# Rsph1 – Radial spoke head 1 homolog in Rattus norvegicus

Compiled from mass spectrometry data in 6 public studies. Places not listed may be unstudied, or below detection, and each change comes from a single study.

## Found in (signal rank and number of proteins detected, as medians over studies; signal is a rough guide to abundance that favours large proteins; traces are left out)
- ependymal cells | no. 360 of 1100 (1 study)
- spermatids | no. 1200 of 4200 (1 study)
- spermatocytes | no. 1400 of 4300 (1 study)
- testis | no. 1600 of 5600 (1 study)
- neurointermediate lobe of pituitary | no. 3900 of 7800 (1 study)
- frontal cortex | no. 4500 of 6700 (1 study)

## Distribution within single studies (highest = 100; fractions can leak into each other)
- testis 100, lung 9

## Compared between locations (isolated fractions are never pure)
- cytoplasm vs total lysate [Rattus norvegicus INS-1E cells]: 2.8× higher (n=3)
- testis vs kidney [Rattus norvegicus]: quantified only in testis (n=4)